# tsf (Elongation factor Ts), Enterococcus faecalis

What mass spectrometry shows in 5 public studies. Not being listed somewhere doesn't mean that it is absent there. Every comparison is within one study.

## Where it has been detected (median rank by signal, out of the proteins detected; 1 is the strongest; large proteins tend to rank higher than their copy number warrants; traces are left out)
* cultured cells [rank 19 of 1700 (3 studies, 10 to 160)]
* biofilm (Proteus mirabilis with Enterococcus faecalis) [rank 230 of 5000 (1 study)]

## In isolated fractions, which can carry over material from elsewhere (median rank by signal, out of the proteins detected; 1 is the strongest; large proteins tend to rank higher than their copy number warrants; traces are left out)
* cultured cells, soluble fraction [rank 17 of 1500 (1 study)]